Lipid species in human TERT-hWA adipocyte spheroids under basal conditions

TERT-hWA is a telomerase-immortalised human white adipocyte cell line, grown here as three-dimensional spheroids that store fat in lipid droplets. These spheroids were incubated with DMSO vehicle for 3 hours, which makes them the basal, unstimulated state. Lipids were extracted with a three-phase solvent system that separates neutral from polar lipids, then profiled by reversed-phase LC-MS/MS in positive ion mode.

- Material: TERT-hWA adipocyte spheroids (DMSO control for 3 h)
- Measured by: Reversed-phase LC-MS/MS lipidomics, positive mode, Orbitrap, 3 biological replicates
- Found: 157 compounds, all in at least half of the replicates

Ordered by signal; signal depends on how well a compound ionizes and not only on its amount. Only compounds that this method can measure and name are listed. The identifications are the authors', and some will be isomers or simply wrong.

TG 16:0_16:1_16:1; TG 16:0_16:1_18:1; TG 16:0_16:0_16:1; PC 16:0_16:1; TG 16:0_14:1_16:1; TG 16:0_14:0_16:1; TG 16:0_16:0_18:1; TG 16:0_18:1_18:1; TG 16:1_16:1_18:1; TG 16:0_6:0_14:1; TG 16:1_16:1_16:1; PC 16:0_18:1; TG 16:1_18:1_18:1; TG 16:0_14:0_16:0; TG 16:1_14:0_14:0; TG 16:0_6:0_16:1.
TG 16:0_16:0_16:0; TG 16:1_14:1_16:1; TG 18:0_16:0_18:1; TG 16:0_8:0_16:1; TG 4:0_14:0_16:1; PC 16:1_18:1; PC 16:1_16:1; TG 4:0_16:1_16:1; TG 16:1_18:1_18:2; TG 16:0_14:0_14:0; TG 16:1_14:0_14:1; TG 16:0_6:0_14:0; TG 18:1_18:1_18:1; TG 16:1_16:1_18:2; PE 16:0_16:1; TG 4:0_14:0_16:0.
PC 16:1_14:0; TG 16:1_12:0_14:0; TG 16:1_16:1_20:1; PC 18:1_18:1; TG 16:0_16:1_20:4; PE 16:0_18:1; PC 16:0_16:0; PC 14:0_16:0; PE P-16:0_16:1; TG 16:0_16:1_22:5; TG 16:0_16:1_18:2; TG 16:1_6:0_16:1; PC 18:0_18:2; TG 16:1_14:1_14:1; PC 18:0_18:1; DG 16:0_16:1.
SM 18:1;O2/16:0; PE P-18:0_16:1; PC 16:0_20:4; TG 16:1_14:1_18:2; PE 16:1_18:1; TG 16:0_18:1_20:4; TG 16:0_18:1_20:1; SM 42:2;O2; PE O-18:1_16:1; TG 16:0_12:0_14:0; TG 16:0_16:1_22:6; TG 16:0_10:1_16:1; PC O-16:2_16:0; PC O-16:1_16:0; TG 18:0_16:0_16:0; TG 4:0_14:1_16:1.
TG 16:0_18:1_22:5; TG 16:1_16:1_20:4; PE 16:0_20:4; TG 16:0_14:2_16:1; TG 16:1_10:1_16:1; TG 16:0_8:0_16:0; PE O-16:1_16:1; DG 16:0_18:1; TG 4:0_12:0_16:1; SM 18:1;O2/24:0; TG 16:1_14:0_20:4; PC O-16:2_18:0; PC 38:5; PE 16:1_16:1; PC 16:1_22:3; PC O-34:1.
PC 38:3; PE 18:1_18:1; PE 18:0_20:4; TG 16:0_10:1_16:0; TG 16:0_6:0_16:0; DG 16:0_16:0; PS 16:0_18:1; PE P-18:1_18:1; PE O-16:1_18:1; TG 16:0_18:1_22:6; TG 20:1_18:1_18:1; TG 16:0_12:2_16:1; SM 40:1;O2; TG 16:0_18:1_22:4; TG 16:0_16:1_24:1; PS 16:0_16:1.
TG 16:1_14:2_16:1; PE P-16:0_20:4; DG 16:0_14:1; PC 28:0; DG 16:1_16:1; TG 18:0_18:0_18:1; TG 16:1_16:1_18:3; TG 4:0_14:0_14:0; PC 40:5; PE 18:0_18:1; SM 42:3;O2; PI 16:0_18:1; PE 18:1_20:4; TG 16:1_18:1_22:4; LPC 16:0; SM 36:4;O2.
DG 16:0_14:0; TG 16:1_10:1_14:1; TG 16:1_16:1_22:6; DG 16:1_18:1; TG 4:0_16:1_18:2; TG 16:0_14:1_22:6; PE P-18:0_18:1; TG 16:1_18:1_22:5; PC 38:6; PE O-18:1_20:4; TG 16:1_16:1_22:5; TG 4:0_16:0_18:0; TG 16:0_16:0_20:5; TG 16:0_16:1_24:0; TG 16:1_18:1_24:1; TG 16:1_18:1_22:6.
TG 16:0_16:0_22:6; PE 16:1_14:0; TG 16:1_14:0_20:5; PI 16:0_16:1; TG 16:1_16:1_20:5; SM 40:2;O2; LPC 18:0; DG 18:0_16:0; TG 16:1_14:0_18:3; PC 40:4; Coenzyme Q10; SM 36:1;O2; SM 32:1;O2; PS 18:0_18:1; PE P-18:0_20:4; TG 16:1_14:1_20:4.
SM 34:0;O2; PE 16:0_20:5; TG 18:0_16:0_18:0; TG 16:1_6:0_14:2; PI 16:1_18:1; LPC 18:1; TG 16:0_14:0_22:6; HexCer 18:1;O2/24:0; TG 4:0_14:1_14:1; PE 18:0_20:3; PI 18:1_18:1; PI 16:0_20:4; DG 16:1_14:1.

Triacylglycerols dominate the ranking, and the most intense species carry palmitoleate (16:1) and palmitate (16:0) chains. That pattern is typical of cultured adipocytes with active fatty acid desaturation. TGs containing a butyrate (4:0) or hexanoate (6:0) chain also rank fairly high, and because ionisation efficiency differs between lipid classes, the order of TGs against phospholipids does not reflect relative amounts.